EDNRA, Endothelin-1 receptor in Equus caballus [A0A3Q2HSI2]

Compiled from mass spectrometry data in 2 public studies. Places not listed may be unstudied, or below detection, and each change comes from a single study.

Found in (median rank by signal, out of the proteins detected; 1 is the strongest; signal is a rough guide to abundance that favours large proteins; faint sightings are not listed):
* right atrium — rank 1700 of 3000 (1 study)
* left ventricle — rank 1600 of 2700 (1 study)
* left atrium — rank 1900 of 3100 (1 study)
* superficial digital flexor tendon — rank 2800 of 4600 (1 study)